## Macaca fascicularis Glycogen phosphorylase, muscle form (PYGM) [Q8HXW4]

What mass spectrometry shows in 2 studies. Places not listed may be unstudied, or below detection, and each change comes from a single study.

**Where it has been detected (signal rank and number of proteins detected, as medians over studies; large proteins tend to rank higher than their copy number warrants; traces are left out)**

- spinal cord  #76 of 5200 (1 study)
- cerebral cortex  #170 of 5300 (1 study)

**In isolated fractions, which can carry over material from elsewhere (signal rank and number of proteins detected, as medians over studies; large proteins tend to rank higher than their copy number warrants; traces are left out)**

- cerebral cortex, synaptosomes  #790 of 7900 (1 study)